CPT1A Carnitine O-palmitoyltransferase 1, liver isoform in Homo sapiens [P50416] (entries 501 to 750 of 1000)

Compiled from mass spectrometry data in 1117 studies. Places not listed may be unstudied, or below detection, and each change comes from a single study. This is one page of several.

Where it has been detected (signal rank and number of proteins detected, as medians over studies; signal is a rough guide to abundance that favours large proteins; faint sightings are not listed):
SUP-T1 cells: #1600 of 3100 (1 study)
tonsil: #2000 of 5000 (1 study)
C-28/I2 cells: #1800 of 3800 (1 study)
foreskin fibroblasts: #1600 of 3000 (3 studies, 1400 to 2600)
2102Ep cells: #1600 of 3200 (1 study)
medulloblastoma: #2500 of 7700 (2 studies, 2400 to 2600)
breast tumor: #1800 of 4100 (7 studies, 960 to 2400)
MAST109 cells: #2700 of 8700 (1 study)
renal proximal tubular epithelial cells: #2500 of 7500 (1 study)
medulloblastoma tumor: #2600 of 8300 (1 study)
Caco-2 cells: #2200 of 6000 (4 studies, 1500 to 4100)
BT12 cells: #1400 of 2400 (1 study)
SK-MEL-28 cells: #2400 of 7000 (2 studies, 1800 to 3000)
infected red blood cells (Plasmodium falciparum with Homo sapiens): #1300 of 1900 (1 study)
iPSC-derived macrophages: #1900 of 4500 (4 studies, 1600 to 4300)
skin: #2100 of 5200 (3 studies, 1900 to 2500)
cerebellum: #1800 of 3700 (4 studies, 1500 to 1900)
naive T cells: #2100 of 5400 (1 study)
GP2d cells: #2300 of 6200 (1 study)
parietal cortex: #1800 of 3700 (1 study)
carotid atherosclerotic plaque: #2000 of 4400 (1 study)
Ishikawa cells: #2200 of 5400 (2 studies, 1800 to 2500)
HSC-6 cells: #1700 of 3200 (1 study)
RD cells: #2600 of 7700 (2 studies, 2200 to 3000)
skin-derived mast cells: #1900 of 4100 (1 study)
dentate gyrus: #2100 of 4900 (1 study)
microglia: #2500 of 7200 (1 study)
UMRC-2 cells: #1500 of 2400 (1 study)
SaOS-2 cells: #2200 of 5400 (2 studies)
right ventricle myocardium: #1500 of 2600 (1 study)
AMO-1 cells: #2200 of 5300 (1 study)
endometrium: #1900 of 4000 (1 study)
SCC13 cells: #2000 of 4400 (1 study)
induced neurons: #2800 of 8700 (2 studies, 1500 to 4100)
skeletal muscle fibers: #1700 of 3200 (1 study)
RT-112 cells: #1500 of 2600 (1 study)
OMM2.3 cells: #1700 of 3300 (1 study)
HFFF-TERT fibroblasts (Homo sapiens with human cytomegalovirus): #2300 of 5800 (1 study)
JeKo-1 cells: #2300 of 5500 (1 study)
placental villi: #1700 of 3200 (1 study)
metastatic tumor: #1400 of 2100 (1 study)
H460 cells: #2100 of 4800 (2 studies, 2000 to 2200)
PL45 cells: #1500 of 2500 (1 study)
cortical organoids: #2200 of 4800 (3 studies, 2100 to 2900)
meningioma: #1400 of 2100 (1 study)
cancer cell lines: #2600 of 6900 (2 studies, 1200 to 4000)
EGI-1 cells: #2400 of 5800 (1 study)
HepG2 cells: #2500 of 6400 (18 studies, middle half 1300 to 3500)
medulla oblongata: #1700 of 2900 (1 study)
left atrium: #2300 of 5300 (1 study)
visceral adipose tissue: #1600 of 2500 (1 study)
induced regulatory T cells: #1900 of 3500 (1 study)
left ventricle myocardium: #1700 of 2700 (2 studies, 1400 to 1900)
fibroblastic foci: #1600 of 2700 (1 study)
mitral valve: #1700 of 3000 (1 study)
K562 cells: #2600 of 6500 (18 studies, middle half 1800 to 3000)
ECRF24 cells: #1800 of 3300 (1 study)
KGN cells: #2200 of 4600 (2 studies, 1400 to 2900)
Ramos cells: #2600 of 6600 (3 studies, 2000 to 3200)
ARPE-19 cells: #2600 of 6600 (2 studies, 2100 to 3100)
aortic valve: #2000 of 3800 (1 study)
femoral artery: #2000 of 3600 (1 study)
92-1 cells: #1800 of 2900 (1 study)
melanoma: #2600 of 6100 (2 studies, 2000 to 3200)
triple-negative breast cancer cells: #1600 of 2300 (1 study)
OV81.2 cells: #2800 of 7200 (1 study)
RKO cells: #2600 of 5900 (7 studies, 1000 to 3400)
pelvis bone marrow: #2500 of 5500 (1 study)
Huh7 cells (Homo sapiens with SARS coronavirus): #2700 of 6500 (1 study)
hippocampus: #2200 of 4200 (3 studies, 1400 to 2700)
HPDE cells: #1700 of 2500 (1 study)
nasal mucosa: #2200 of 4000 (1 study)
SW1710 cells: #1700 of 2500 (1 study)
A431 cells: #3000 of 7900 (3 studies, 2800 to 3100)
premotor cortex: #2100 of 3700 (1 study)
NCI-H929 cells: #3200 of 8500 (1 study)
HFFF2 cells: #2800 of 6700 (1 study)
A375 cells: #2700 of 6200 (9 studies, middle half 2600 to 3700)
MEL202 R625G-DEG cells: #3100 of 7900 (1 study)
right atrial appendage: #2200 of 3900 (1 study)
skull bone marrow: #2300 of 4300 (1 study)
UPMM3 cells: #2000 of 3200 (1 study)
B cells: #1900 of 2900 (3 studies, 1100 to 2400)
intracellular in epithelial cells (Pseudomonas aeruginosa with Homo sapiens): #2300 of 4200 (1 study)
HGEK-16 gingival keratinocytes (Homo sapiens with Aggregatibacter actinomycetemcomitans): #2100 of 3300 (1 study)
TIG-3 cells: #2900 of 6700 (1 study)
COR-L24 cells: #3300 of 8500 (1 study)
Purkinje cells: #2100 of 3400 (1 study)
cholangiocytes: #3100 of 7500 (1 study)
LM2 cells: #3100 of 7400 (1 study)
UPMM2 cells: #2000 of 3000 (1 study)
SQ20B cells: #2100 of 3200 (1 study)
Mast97 cells: #3400 of 8700 (1 study)
HGEK-16 gingival keratinocytes (Homo sapiens with Aggregatibacter aphrophilus): #2100 of 3300 (1 study)
induced hepatocytes: #2800 of 5900 (1 study)
skin tumor: #3000 of 6500 (1 study)
cultured adipocytes: #2900 of 6000 (1 study)
Caki-2 cells: #2100 of 3300 (1 study)
HT-1080 cells: #3400 of 8500 (2 studies, 2700 to 4200)
SEM cells: #3300 of 8100 (1 study)
HGEK-16 gingival keratinocytes: #2100 of 3100 (1 study)
K029A cells: #3000 of 6600 (1 study)
urinary bladder: #2500 of 4600 (1 study)
hippocampal graft (Homo sapiens with Mus musculus): #3300 of 7600 (1 study)
bronchial epithelial cells (Homo sapiens with Severe acute respiratory syndrome-related coronavirus): #2700 of 5400 (1 study)
occipital cortex: #2300 of 3800 (1 study)
pancreatic stellate cells: #2400 of 4200 (1 study)
QBI-293 cells: #3100 of 7000 (1 study)
frontal cortex: #2400 of 4100 (3 studies, 2200 to 3600)
WPMY-1 cells: #2100 of 3100 (1 study)
SiHa cells (Homo sapiens with Human papillomavirus type 16): #2400 of 3900 (1 study)
temporal lobe: #2300 of 3800 (1 study)
DU145 cells: #3000 of 6200 (2 studies, 1900 to 4000)
interventricular septum: #2800 of 5400 (1 study)
HFF cells infected with parasites (Toxoplasma gondii with Homo sapiens): #2400 of 4000 (1 study)
bronchial epithelial cells (Homo sapiens with Severe acute respiratory syndrome coronavirus 2): #2800 of 5400 (1 study)
soleus muscle: #2900 of 5800 (1 study)
lung adenocarcinoma cells: #3200 of 7100 (2 studies, 2700 to 3800)
HGEK-16 gingival keratinocytes (Homo sapiens with Aggregatibacter aphrophilus with Aggregatibacter actinomycetemcomitans): #2200 of 3300 (1 study)
vertebra bone marrow: #2900 of 5400 (1 study)
limbal epithelial stem cells: #2500 of 4100 (1 study)
QH cells: #2300 of 3500 (1 study)
HEK293T cells: #3300 of 7100 (18 studies, middle half 2500 to 4400)
SW48 cells: #2300 of 3400 (1 study)
PeTa cells: #2400 of 3700 (1 study)
HMC3 cells: #3600 of 8100 (2 studies, 3400 to 3800)
SUM159PT cells: #3000 of 5600 (4 studies, 870 to 4200)
HBEC3-KT cells: #2700 of 4600 (1 study)
cardiac organoids: #2900 of 5200 (2 studies, 2400 to 3400)
low-grade serous ovarian carcinoma cell lines: #3000 of 5500 (1 study)
IGROV1 cells: #2900 of 5200 (1 study)
right atrium: #3000 of 5200 (2 studies, 2700 to 3200)
lymphoma cell lines: #3900 of 9100 (1 study)
HEK293 cells: #3500 of 7200 (17 studies, middle half 2300 to 4400)
anterior lens capsule: #3100 of 5500 (1 study)
N/TERT keratinocytes: #2900 of 4700 (1 study)
Flp-In T-REx 293 cells: #3900 of 8300 (1 study)
organotypic epidermis: #3500 of 6700 (1 study)
kidney organoids: #2800 of 4200 (1 study)
ChiPS4 cells: #2600 of 3900 (1 study)
dental pulp stem cells: #2800 of 4400 (1 study)
HUVEC-CS cells: #3300 of 5900 (1 study)
HCT-15 cells: #3200 of 5400 (1 study)
differentiated neural progenitor cells: #3400 of 5900 (1 study)
iPSC-derived neural cells: #4000 of 8300 (1 study)
Huh7 cells (Homo sapiens with Severe acute respiratory syndrome coronavirus 2): #3900 of 7600 (1 study)
Huh7 xenograft tumor (Homo sapiens with Mus musculus): #3000 of 4400 (1 study)
MD55A3 cells: #3900 of 7700 (1 study)
WaGa cells (Homo sapiens with Merkel cell polyomavirus): #2900 of 4200 (1 study)
293T cells (Homo sapiens with Severe acute respiratory syndrome coronavirus 2): #4000 of 7600 (1 study)
293T cells: #4000 of 7600 (1 study)
urothelial cells (Homo sapiens with BK polyomavirus): #4000 of 7500 (1 study)
urothelial cells: #4000 of 7500 (1 study)
prostate cancer organoids: #4000 of 7100 (1 study)
giant cell tumor of bone cells: #4100 of 7000 (1 study)
A375R cells: #3700 of 5600 (1 study)
JHOC-5 cells: #4200 of 6900 (2 studies, 3100 to 5200)
lentoid bodies: #4700 of 8700 (1 study)
induced pluripotent stem cells: #4700 of 7300 (7 studies, 1500 to 5100)
cerebral organoids: #4900 of 7800 (1 study)
HEK293 Flp-In cells: #5300 of 8400 (1 study)
skin organoid epidermis: #4900 of 7100 (1 study)
articular chondrocytes: #5000 of 7200 (1 study)
SK-MEL-2 cells: #5500 of 8000 (1 study)
embryoid bodies: #6400 of 9500 (1 study)

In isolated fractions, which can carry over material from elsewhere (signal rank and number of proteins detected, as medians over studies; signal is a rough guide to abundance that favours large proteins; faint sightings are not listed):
lung adenocarcinoma cell lines, membranes: #64 of 2200 (1 study)
SK-BR-3 cells, membranes: #74 of 2500 (1 study)
PNT2 cells, membranes: #140 of 3000 (1 study)
retinal pigment epithelium, mitochondria-enriched fraction: #170 of 4100 (1 study)
SH-SY5Y cells, mitochondria: #180 of 3000 (1 study)
MDS-L cells, nucleus: #180 of 2400 (1 study)
HCT116 cells, mitochondria: #160 of 1900 (2 studies, 100 to 230)
MCF7 cells, membrane and organelle fraction: #170 of 1800 (1 study)
glomerulus, cellular fraction: #190 of 2300 (1 study)
kidney tubulointerstitium, cellular fraction: #180 of 2000 (1 study)
RPMI 8226 cells, cell surface: #230 of 2900 (2 studies, 210 to 260)
myeloma cell lines, cell surface: #130 of 850 (1 study)
glioblastoma cells, mitochondria-associated membranes: #400 of 7500 (1 study)
HEK293T cells, SEC61b-positive ER membrane vesicles: #200 of 1700 (1 study)
liver, microsomes: #300 of 3800 (1 study)
cerebral cortex, microvessels: #390 of 6100 (1 study)
HEK293T cells, REEP5-positive ER membrane vesicles: #310 of 3700 (1 study)
liver, low-speed pellet: #340 of 3600 (1 study)
PC-3 cells, membranes: #390 of 4600 (1 study)
metastatic melanoma tissue, extracellular vesicles: #480 of 6000 (1 study)
RT4 cells, amyloid fraction: #240 of 1300 (1 study)
HAP1 cells, mitochondria: #360 of 2700 (1 study)
substantia nigra, synaptosomes: #230 of 1100 (1 study)
plasma cells, cell surface: #420 of 3500 (1 study)
N/TERT keratinocytes, cell surface: #400 of 2800 (1 study)
SHEP21N cells, membranes: #430 of 3200 (1 study)
blood plasma, extracellular vesicles: #390 of 2700 (2 studies, 260 to 520)
brain microvessels, microvessels: #310 of 1600 (1 study)
MOLM-13 cells, mitochondria: #370 of 2100 (1 study)
TOM-1 cells, cell surface: #440 of 2300 (1 study)
spinal cord, synaptoneurosomes: #740 of 5500 (1 study)
PANC-1 cells, cell surface: #380 of 1400 (1 study)
HepG2 cells, mitochondria: #420 of 1700 (1 study)
neuroblastoma xenograft, plasma membrane: #680 of 4300 (1 study)
HCT116 cells, membranes: #580 of 3100 (2 studies, 280 to 880)
BEL-1 cells, cell surface: #510 of 2300 (1 study)
pancreatic cancer cell lines, nucleus: #570 of 2800 (1 study)
HCT116 cells, cytoplasm: #570 of 2700 (1 study)
trophectoderm stem cells, nanovesicles: #500 of 2100 (1 study)
MCF-7 cells, extracellular vesicles: #520 of 2100 (1 study)
engineered vascular tissue, ECM-enriched extract (guanidine): #1000 of 7800 (1 study)
Ewing sarcoma xenograft tumors, plasma membrane (Homo sapiens with Mus musculus): #500 of 1800 (1 study)
SH-SY5Y cells, extracellular neuromelanin-like granules: #520 of 1900 (1 study)
HCT116 cells, nucleus: #710 of 3500 (3 studies, 530 to 1000)
umbilical vein endothelial cells, mitochondria: #650 of 2900 (1 study)
SH-SY5Y cells, plasma membrane: #830 of 4600 (1 study)
RS4;11 cells, cell surface: #640 of 2600 (1 study)
A549 cells, early endosomes (Homo sapiens with Influenza A virus): #1100 of 7400 (1 study)
HEK293F cells, cytoplasm: #960 of 5700 (1 study)
fibroblasts, organelles: #1100 of 6700 (1 study)
BV-173 cells, cell surface: #670 of 2500 (1 study)
fibroblasts, organelles (Homo sapiens with Murine respirovirus): #1100 of 6700 (1 study)
KBM-7 cells, chromatin: #780 of 3200 (1 study)
engineered vascular tissue, soluble extract: #1200 of 8100 (1 study)
fibroblasts, mitochondria-enriched membranes: #770 of 3100 (1 study)
retina, RIPA buffer extract: #960 of 4600 (1 study)
PC-3 cells, extracellular vesicles: #860 of 3600 (1 study)
pancreatic cancer cell lines, cell surface: #850 of 3600 (1 study)
AMO-1 cells, cell surface: #830 of 3300 (2 studies, 800 to 870)
cerebral cortex, synaptoneurosomes: #1100 of 5400 (1 study)
KG-1a cells, SMA-resistant membranes: #760 of 2700 (1 study)
SK-N-AS cells, plasma membrane: #980 of 4400 (1 study)
angular gyrus, Sarkosyl-soluble fraction: #950 of 4000 (1 study)
NLF cells, plasma membrane: #1100 of 4300 (1 study)
NBL-S cells, plasma membrane: #1200 of 4800 (1 study)
NB-EBC1 cells, plasma membrane: #1200 of 5000 (1 study)
MDA-MB-231 cells, membranes: #1100 of 4300 (1 study)
NGP cells, plasma membrane: #1300 of 5500 (1 study)
A549 cells, late endosomes (Homo sapiens with Influenza A virus): #1600 of 7200 (1 study)
RPE1 cells, chromatin: #1300 of 4600 (1 study)
fibroblasts, nucleus (Homo sapiens with Murine respirovirus): #1600 of 6600 (1 study)
fibroblasts, nucleus: #1600 of 6600 (1 study)
K562 cells, NP-40-soluble fraction: #1500 of 5400 (1 study)
foreskin fibroblasts, cytoplasm: #1600 of 5900 (1 study)
HEK293T cells, microsomes: #1600 of 6400 (1 study)
angular gyrus, sarkosyl-insoluble fraction: #1800 of 7500 (1 study)
SK-N-BE(2)-C cells, plasma membrane: #1400 of 4900 (1 study)
Huh7 cells, cytoplasm: #1700 of 5700 (1 study)
IMR-90 cells, soluble fraction: #2000 of 7100 (1 study)

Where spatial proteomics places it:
mitochondrion: NCI-H1568 cells, NCI-H2009 cells, NCI-H727 cells, MRC-5 cells, fibroblasts, liver, SGBS adipocytes
mitochondrial membrane: HCC827 cells, NCI-H322 cells

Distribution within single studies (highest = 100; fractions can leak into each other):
HBMEC/ciB cells crude membranes 100, HBMEC/ciB cells plasma membrane 80, hCMEC/D3 cells crude membranes 52, hCMEC/D3 cells plasma membrane 48
SK-BR-3 cells 100, MCF7 cells 81, LCC2 cells 77, HCC1569 cells 51, down to HCC1187 cells 30
MCF7 cells 100, T47D cells 99, HCC1419 cells 68, HCC38 cells 67, down to CAL-51 cells 42
HCC2157 cells 100, HCC1599 cells 74, MDA-MB-468 cells 58, BT-549 cells 45, down to MDA-MB-453 cells 31